**Growth arrest-specific protein 7 (Gas7), Mus musculus**

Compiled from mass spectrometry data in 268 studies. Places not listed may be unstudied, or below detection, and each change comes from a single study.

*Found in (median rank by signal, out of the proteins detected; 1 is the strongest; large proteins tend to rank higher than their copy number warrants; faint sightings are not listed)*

primary neurons — no. 740 of 9200 (1 study)
round spermatids — no. 680 of 5200 (1 study)
cultured hippocampal neurons — no. 720 of 4400 (1 study)
RAW264.7 cells — no. 860 of 5100 (4 studies, 650 to 900)
prefrontal cortex — no. 920 of 5600 (4 studies, 700 to 1100)
forebrain excitatory neurons — no. 880 of 4700 (1 study)
frontal cortex — no. 1000 of 5400 (2 studies, 840 to 1200)
NCU10K cells — no. 840 of 3600 (1 study)
Purkinje cells — no. 740 of 2600 (1 study)
cerebral cortex — no. 1100 of 4800 (14 studies, middle half 1000 to 1300)
striatum — no. 1300 of 5400 (8 studies, middle half 1100 to 1800)
thalamus — no. 1600 of 8800 (1 study)
skin fibroblasts — no. 1300 of 5400 (1 study)
Hoxb8-derived macrophages — no. 1400 of 5100 (2 studies, 530 to 2200)
olfactory bulb — no. 1400 of 5200 (2 studies, 1300 to 1500)
dentate gyrus granule cell layer — no. 1200 of 3700 (1 study)
dorsal root ganglion macrophages — no. 840 of 1900 (1 study)
corpus callosum — no. 1400 of 5100 (2 studies, 840 to 2000)
immortalized bone marrow-derived macrophages — no. 1300 of 3900 (4 studies, 1100 to 3400)
cerebellum — no. 1400 of 4500 (10 studies, middle half 1200 to 1500)
brain — no. 1400 of 4400 (45 studies, middle half 1200 to 1800)
motor cortex — no. 950 of 2100 (1 study)
cortical neurons — no. 1500 of 4900 (7 studies, 740 to 2400)
preosteoclasts — no. 1600 of 5600 (1 study)
medial prefrontal cortex — no. 1100 of 2400 (1 study)
hippocampus — no. 1400 of 4200 (38 studies, middle half 1300 to 1800)
sciatic nerve — no. 1800 of 6400 (5 studies, 1400 to 2000)
nucleus accumbens — no. 1700 of 5400 (1 study)
midbrain — no. 1700 of 5100 (1 study)
dorsal root ganglion — no. 2100 of 7900 (3 studies, 1200 to 2600)
cortex — no. 1200 of 2500 (3 studies, 620 to 1300)
B16-F10 cells — no. 2100 of 7400 (1 study)
bone marrow monocytes — no. 1600 of 4100 (1 study)
bone marrow pro/pre-B cells — no. 1600 of 4200 (1 study)
hippocampal CA pyramidal cell layer — no. 1500 of 3800 (1 study)
bone marrow-derived macrophages — no. 1900 of 5600 (10 studies, middle half 1300 to 2300)
peritoneal macrophages — no. 2100 of 6800 (1 study)
bone marrow-derived dendritic cells (Mus musculus with Murine coronavirus) — no. 1300 of 2600 (1 study)
dentate gyrus — no. 1600 of 3800 (2 studies, 1600 to 1700)
NIH-3T3 cells — no. 1800 of 4900 (5 studies, 1100 to 3200)
gonadal white adipocytes — no. 2300 of 7600 (1 study)
monocytic MDSCs — no. 1200 of 1900 (1 study)
peritoneal exudate cells — no. 1900 of 4700 (1 study)
mixed forebrain culture — no. 1600 of 3300 (1 study)
bone marrow inflammatory monocytes — no. 2300 of 6700 (1 study)
peritoneal mast cells — no. 2000 of 4700 (1 study)
bone marrow-derived dendritic cells — no. 1600 of 2900 (2 studies, 1400 to 1800)
hippocampal neurons — no. 2600 of 7300 (2 studies, 2500 to 2600)
testis — no. 2400 of 6600 (6 studies, 1700 to 4800)
cortico-hippocampal neurons — no. 1900 of 3800 (1 study)
hypothalamus — no. 2500 of 6300 (7 studies, 1600 to 3600)
cortical neurons (Mus musculus with West Nile virus) — no. 2200 of 4800 (1 study)
glomeruli — no. 3300 of 9700 (1 study)
neural stem cells — no. 2200 of 4000 (1 study)
blood myeloid cells — no. 2700 of 6000 (1 study)
mast cells — no. 2800 of 6600 (1 study)
bone marrow neutrophils — no. 2200 of 4000 (3 studies, 2200 to 2600)
lung neutrophils — no. 2200 of 4000 (2 studies, 1900 to 2500)
N9 microglia — no. 2800 of 6300 (1 study)
paw skin — no. 3000 of 6900 (2 studies, 2600 to 3300)
J774A.1 cells — no. 2700 of 5900 (1 study)
IMG microglial cells — no. 3100 of 7700 (2 studies, 2800 to 3500)
E0771 cells — no. 3000 of 6000 (1 study)
spinal cord stem cell cultures — no. 3400 of 7700 (1 study)
Hoxb8-derived neutrophils — no. 2500 of 3900 (1 study)
epididymal white adipose tissue — no. 3000 of 5500 (2 studies, 2500 to 3400)
liver sinusoidal endothelial cells — no. 3200 of 6500 (1 study)
glomerulus — no. 3500 of 7400 (2 studies, 2200 to 4900)
AML cells — no. 3200 of 5600 (1 study)
immortalized macrophages — no. 3000 of 4900 (1 study)
heart — no. 3000 of 4900 (1 study)
forebrain — no. 3800 of 7600 (1 study)
forearm bone — no. 3500 of 6400 (1 study)
femur — no. 3500 of 6200 (1 study)
visceral adipose tissue — no. 3600 of 6400 (2 studies, 2500 to 4700)
embryonic cerebral cortex — no. 3600 of 6200 (2 studies, 3400 to 3700)
lung tumor — no. 3400 of 5500 (1 study)
gonadal adipose tissue — no. 3700 of 6400 (1 study)
subcutaneous white adipose tissue — no. 3900 of 7100 (2 studies, 2800 to 5100)
pericytes — no. 3400 of 5000 (1 study)
lung — no. 4000 of 6800 (8 studies, middle half 3700 to 4700)
BV-2 cells — no. 3800 of 6200 (3 studies, 3200 to 4100)
kidney glomerulus — no. 4600 of 8800 (1 study)
pelvis — no. 3900 of 6100 (1 study)
subcutaneous adipose tissue — no. 3900 of 6200 (2 studies, 2500 to 5300)
spinal cord neural stem cells — no. 3700 of 5400 (1 study)
retina — no. 4300 of 6900 (2 studies, 4200 to 4300)
spleen — no. 4600 of 7600 (2 studies, 3400 to 5700)
large intestine — no. 4600 of 7300 (1 study)
colon — no. 5200 of 8800 (3 studies, 4800 to 6500)
thoracic aorta — no. 4900 of 7900 (1 study)
brown adipose tissue — no. 4500 of 6600 (2 studies, 3700 to 5400)
spinal cord macrophages — no. 5200 of 8400 (1 study)
brain endothelial cells — no. 5000 of 7200 (1 study)
stomach — no. 5200 of 7700 (3 studies, 4300 to 5500)

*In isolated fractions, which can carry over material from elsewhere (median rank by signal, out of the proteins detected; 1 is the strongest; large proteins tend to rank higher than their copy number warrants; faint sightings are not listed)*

brain, myelin — no. 230 of 1600 (1 study)
brain endothelial cells, extracellular vesicles — no. 520 of 4900 (1 study)
cerebral cortex, synaptoneurosomes — no. 690 of 8600 (1 study)
brain, synaptoneurosomes — no. 810 of 4300 (1 study)
MH-S cells, extracellular vesicles — no. 850 of 4300 (1 study)
bone marrow-derived dendritic cells, phagosomes — no. 640 of 2300 (1 study)
hippocampus, synaptosomes — no. 1400 of 8100 (1 study)
cerebellum, synaptic membranes — no. 860 of 3000 (1 study)
cerebral cortex, synaptosomes — no. 1300 of 6400 (2 studies, 1200 to 1400)
brain and spinal cord, myelin — no. 1100 of 4400 (1 study)
cerebral cortex, cytosol — no. 1600 of 8200 (1 study)
striatum, synaptosomes — no. 1700 of 7800 (1 study)
hippocampus, cytosol — no. 1700 of 7800 (1 study)

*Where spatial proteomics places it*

plasma membrane (UniProt gives cytoplasm) — cortical neurons

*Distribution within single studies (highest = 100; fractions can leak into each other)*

BV-2 cells 100, cultured microglia 7, microglia 3
cerebral cortex 100, hippocampus 61, cerebellum 49
brain 100, liver 33, kidney 27
brain 100, subcutaneous white adipose tissue 40, stomach 25, gonadal adipose tissue 22, down to spleen 15
sciatic nerve 100, dorsal root ganglion 59, paw skin 38, dorsal spinal cord 25
frontal cortex 100, hippocampus 87, cerebellum 72, striatum 58, down to tectum 40

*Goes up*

TLR9 ligand added vs none, in wild-type B cells stimulated with anti-IgM and anti-CD40 [splenic CD23+ B cells from mice, purified and stimulated in vitro]: 3.2-fold (n=4)
TLR9 ligand added vs none, in Rock1 knockout B cells stimulated with anti-IgM and anti-CD40 [splenic CD23+ B cells from mice, purified and stimulated in vitro]: 2.1-fold (n=4)
Compound 27 Elovl1 inhibitor (5 days) vs vehicle [cytoplasmic fraction of bone marrow cells from INR leukemic mice co-cultured with bone marrow endothelial cells]: 3.9-fold (n=3)
LPS (48 h) vs untreated, wild type [bone marrow-derived macrophages from mice]: 1.7-fold (n=3)
LPS (10 ng/ml, 24 h) vs untreated [bone marrow-derived macrophages differentiated in vitro with M-CSF from C57BL/6J mice]: 1.9-fold (n=4)
4 weeks vs 1 week of age [brain of C57BL/6J mice]: 1.6-fold (n=9)
8 weeks high-fat diet vs 8 weeks regular chow [epididymal visceral white adipose tissue of mice]: 5.8-fold (n=5)
4 weeks high-fat diet then 4 weeks chow vs 8 weeks regular chow [epididymal visceral white adipose tissue of mice]: 4.6-fold (n=5)
50 nM rapamycin (40 h) vs DMSO in Elp3 knockout cells [mouse EPP2 pancreatic cancer cells with doxycycline-induced Cas9]: 1.6-fold (n=5)
day 4 neutrophils vs day 0 progenitors, control cells [neutrophils differentiated from mouse Hoxb8 cells for 4 days vs mouse Hoxb8 cell-derived progenitors, before differentiation]: 11-fold (n=3)
LPS (24 h) vs untreated, in wild type cells [immortalized adult-derived mouse microglial (IMG) cells]: 2.2-fold (n=3)
LPS (24 h) vs untreated, in Kdm5b knockout cells [immortalized adult-derived mouse microglial (IMG) cells]: 1.9-fold (n=3)
Pam3CSK4 priming then transfected Kdo2-lipid A vs untreated [immortalized bone-marrow-derived macrophages from mice]: 1.5-fold (n=3)
LPS (6 h) vs untreated [immortalized mouse macrophages (wild type)]: 1.7-fold (n=3)
LPS (24 h) vs untreated [immortalized mouse macrophages (wild type)]: 1.9-fold (n=3)
LPS (24 h) vs untreated, in MARCKS knockout cells [immortalized mouse macrophages with CRISPR MARCKS knockout]: 2.2-fold (n=3)
Foxn1 overexpression vs GFP control, both in normoxia [cultured mouse keratinocytes co-cultured with dermal fibroblasts]: 2.5-fold
Foxn1 overexpression vs GFP control, both in hypoxia [cultured mouse keratinocytes co-cultured with dermal fibroblasts]: 1.8-fold
hepatocyte Tsc1 knockout vs wild type [livers of adult female mice after 24 h fasting]: 1.4-fold (n=4)
hepatocyte Tsc1 knockout with RagA GTP vs wild type [livers of adult female mice after 24 h fasting]: 1.5-fold (n=4)
bleomycin-induced fibrosis at day 28 vs healthy day 0 [lung tissue of mice]: 1.6-fold (n=4)
Neisseria OMVs (50 µg/mL, 24 h) vs PBS [mouse macrophages in culture]: 9-fold (n=3)
E15.5 vs E14 [neocortex lysate of CD-1 mice]: 2-fold (n=3)
P0 vs E17 [neocortex lysate of CD-1 mice]: 2-fold (n=3)
valinomycin vs vehicle [mouse NIH-3T3 fibroblasts]: quantified only in Valinomycin (n=3)
cerulein-induced acute pancreatitis vs sham [pancreas of mice]: 2.3-fold (n=6)
Pkp2 conditional knockout vs control [right ventricle of mice]: 1.3-fold (n=5)
Mov10l1 conditional knockout vs littermate control [testes of adult mice]: 1.5-fold (n=5)
NHWD870 (4 mg/kg, 3 weeks) vs untreated [testis of six-week-old male C57 mice]: 2-fold (n=3)

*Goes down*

methyl beta-cyclodextrin (24 h) vs vehicle [membrane fraction of bone marrow cells from INR leukemic mice cultured ex vivo]: 1.7-fold (n=3)
Lamp2a knockout vs wild type [cortex and hippocampus of mouse brain]: 1.5-fold (n=3)
interleukin-4 (24 h) vs untreated, in Kdm5b knockout cells [immortalized adult-derived mouse microglial (IMG) cells]: 1.6-fold (n=3)
extracellular lipid IVa vs extracellular Kdo2-lipid A (1 ng/mL, 24 h) [immortalized bone-marrow-derived macrophages from mice]: 1.7-fold (n=3)
IL-4 vs untreated [cultured primary mouse mast cells]: 1.5-fold (n=4)
IgE and IL-4 vs untreated [cultured primary mouse mast cells]: 1.6-fold (n=4)
IL-4 and IL-33 vs untreated [cultured primary mouse mast cells]: 1.7-fold (n=4)
IgE, IL-4 and IL-33 vs untreated [cultured primary mouse mast cells]: 1.8-fold (n=4)
Ndufs4 knockout vs non-targeting control [allograft tumors of mouse melanoma cells grown in C57BL/6 mice]: 2.5-fold (n=4)
cycloheximide vs control [mouse NIH/3T3 fibroblasts]: 2.6-fold (n=4)
IFN-γ activation vs resting [phagosomes isolated from RAW264.7 mouse macrophages]: 3.1-fold (n=3)

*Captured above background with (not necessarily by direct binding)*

HA-IKZF1 wild-type pull-down vs control cells pull-down [anti-HA pull-downs from mouse B3 pre-B cells]: quantified only in IKZF1 wild type (n=3)
TH-Cre;Rosa26-TurboID biotinylated-protein pull-down vs wild-type without TurboID [streptavidin pull-downs from brainstem of adult mice]: quantified only in TurboID mice (n=3)
Advillin-Cre TurboID vs Cre-negative control, both given biotin water [streptavidin pull-downs from L3-L5 dorsal root ganglia of adult mice fed biotin water]: 4.7-fold (n=8)

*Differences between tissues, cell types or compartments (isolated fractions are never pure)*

CD11b-high vs CD11b-low precursors, both from control mice [Mus musculus bone marrow monocytes]: 1.8-fold higher (n=4)
isolated brain endothelial cells vs full brain tissue [Mus musculus]: 27-fold lower (n=4)
dorsal spinal cord vs dorsal root ganglia [Mus musculus]: 2.3-fold lower (n=6)
hippocampus vs cerebral cortex [Mus musculus]: 1.5-fold lower (n=16)
kidney vs brain [Mus musculus]: 3.8-fold lower (n=2)
liver vs brain [Mus musculus]: 3.1-fold lower (n=2)
lung vs liver, ZT7 [Mus musculus nuclear extract]: quantified only in Lung ZT7 (n=3)
lung vs liver, ZT10 [Mus musculus nuclear extract]: quantified only in Lung ZT10 (n=3)
pDC vs cDC1 [Mus musculus]: quantified only in pDC (n=4)
pDC vs cDC2 [Mus musculus]: 8.7-fold higher (n=4)

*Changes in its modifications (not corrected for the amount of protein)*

S101 phosphorylation (Q60780): high KCl (56 mM, 5 min) vs low KCl (5.6 mM, 5 min) [cultured hippocampal neurons from mouse embryos (DIV21)]: 1.6-fold higher (n=4)
S108 phosphorylation (Q60780): BCNU and auranofin (2 h) vs untreated, both without insulin [3T3-L1 adipocytes differentiated in culture from fibroblasts]: 2-fold lower (n=4)
S108 phosphorylation (Q60780): insulin stimulation vs no insulin, both untreated [3T3-L1 adipocytes differentiated in culture from fibroblasts]: 2.4-fold lower (n=4)
S108 phosphorylation (Q60780): dexamethasone vs untreated, both insulin-stimulated [mouse 3T3-L1 adipocytes differentiated in culture]: 1.8-fold higher (n=4)
S108 phosphorylation (Q60780): TNF vs untreated, both insulin-stimulated [mouse 3T3-L1 adipocytes differentiated in culture]: 4.7-fold higher (n=4)
S108 phosphorylation (Q60780): dexamethasone vs untreated, both unstimulated [mouse 3T3-L1 adipocytes differentiated in culture]: 1.8-fold higher (n=4)
S108 phosphorylation (Q60780): TNF vs untreated, both unstimulated [mouse 3T3-L1 adipocytes differentiated in culture]: 4.8-fold higher (n=4)
S108 phosphorylation (Q60780): high KCl (56 mM, 5 min) vs low KCl (5.6 mM, 5 min) [cultured hippocampal neurons from mouse embryos (DIV21)]: 1.7-fold lower (n=4)
S108 phosphorylation (Q60780): pilocarpine-induced status epilepticus vs mock treatment, both 4 h after, diazepam given to both [hippocampus of adult male C57BL/6N mice]: 1.3-fold lower (n=4)
S97 phosphorylation (Q60780): pilocarpine-induced status epilepticus vs mock treatment, both 4 h after, diazepam given to both [hippocampus of adult male C57BL/6N mice]: 1.5-fold higher (n=4)
T98 phosphorylation (Q60780): TNF vs untreated, both unstimulated [mouse 3T3-L1 adipocytes differentiated in culture]: 4.3-fold higher (n=4)